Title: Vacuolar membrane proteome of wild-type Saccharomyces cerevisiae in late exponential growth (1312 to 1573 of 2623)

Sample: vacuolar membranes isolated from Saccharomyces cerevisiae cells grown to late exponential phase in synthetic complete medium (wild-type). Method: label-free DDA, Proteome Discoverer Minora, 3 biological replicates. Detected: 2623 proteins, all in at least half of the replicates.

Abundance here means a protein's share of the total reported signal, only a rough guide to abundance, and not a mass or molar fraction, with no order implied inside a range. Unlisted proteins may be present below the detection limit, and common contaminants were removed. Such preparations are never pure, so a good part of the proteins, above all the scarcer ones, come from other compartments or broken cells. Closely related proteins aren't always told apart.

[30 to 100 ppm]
- AIM46
- ARF3
- ARG7
- ASI2
- ATG14
- CCT4
- CCZ1
- COA3
- CPR5
- DRS1
- ETR1
- EXG1
- FAA2
- FLC3
- FMP32
- GEF1
- GLD1
- GPC1
- GPI12
- GPI14
- GTR1
- HOL1
- KHA1
- LAM4
- LEU1
- LYS2
- MEU1
- MID2
- MNP1
- MPO1
- MRP51
- MRPS12
- MRPS18
- MRS4
- MXR2
- MYO3
- NNF1
- PAM18
- PEP8
- PET123
- PEX28
- PEX5
- PGA1
- PHM7
- PIC2
- PLB1
- POL12
- POR2
- POT1
- PUN1
- RMT2
- RNR1
- RPL43B
- RPL6B
- RRP5
- RSM28
- RVS167
- SAS3
- SBP1
- SCP1
- SEC15
- SEC9
- SHY1
- SLG1
- SOD2
- SUP35
- TCO89
- TCP1
- TPO5
- TRE1
- TRS31
- TUB1
- TUB2
- TVP15
- TVP38
- UIP4
- UPS3
- YBL059W
- YBR255C-A
- YDR381C-A
- YIP5
- YND1
- YNR048W
- YOL107W
- YPR011C
- ZRG17

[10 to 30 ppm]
- ACS2
- AIM10
- AIM17
- AIM18
- ALG13
- ARE1
- ARL1
- ARO8
- ARP3
- ARP4
- AST1
- ATG36
- ATP15
- BAR1
- BEM2
- BNA3
- BSC2
- BUD3
- BUD6
- CAN1
- CAT5
- CBP4
- CCT7
- CDC53
- CHS7
- COQ6
- COX14
- CPR1
- CPR8
- DLD2
- EBP2
- ECI1
- EHD3
- EMG1
- FMP45
- FRS1
- FRT1
- GAD1
- GET3
- GIP4
- GLE2
- GPI15
- GPP1
- GRE3
- GRX4
- GRX5
- GTR2
- GVP36
- HEM25
- HIS4
- HOM2
- HRR25
- HYR1
- INA22
- ISW1
- ITR2
- KES1
- KRS1
- KSH1
- LDO45
- LRE1
- MAK21
- MAS2
- MBA1
- MCK1
- MDM20
- MES1
- MGA2
- MIC19
- MNT2
- MRP4
- MRP49
- MRPL10
- MRPL11
- MRPL13
- MRPL20
- MRPL24
- MRPL35
- MRPL6
- MRPL7
- MRPS5
- MRPS9
- MSP1
- MTC3
- MTC4
- MTC6
- MUP1
- NHA1
- NMD3
- NOP12
- NPR3
- NSA2
- NSP1
- NUP159
- OSH2
- PCS60
- PCT1
- PEX15
- PEX6
- PFA4
- PHO13
- PMP3
- PRD1
- PRE5
- PRI1
- PRP43
- PST1
- PUF3
- PXR1
- RCR2
- RDH54
- RFC4
- RHO4
- RME1
- RNR2
- RPL26B
- RPL30
- RPL37A
- RPL7B
- RPO31
- RPT3
- RPT5
- RRP12
- RRP8
- RSM18
- SCM4
- SCW4
- SEC14
- SEC3
- SFB2
- SHB17
- SIR3
- SLM4
- SLM5
- SLP1
- SMC4
- SMF1
- SMP3
- SPE3
- SPO7
- SPT14
- SPT16
- STE14
- SUB2
- TAT2
- TDA5
- TIF35
- TIM17
- TIM18
- TSA1
- TY1B-LR3
- UBC4
- ULS1
- UTP30
- UTP9
- VIR1
- VPS55
- VPS64
- YCR061W
- YDL206W
- YDR415C
- YGP1
- YGR266W
- YHR078W
- YHR202W
- YIL077C
- YIP1
- YLR419W
- YMR099C
- YMR155W
- YNL058C
- YOL075C
- YOR020W-A
- YPR170W-B
- ZRT2
- ZUO1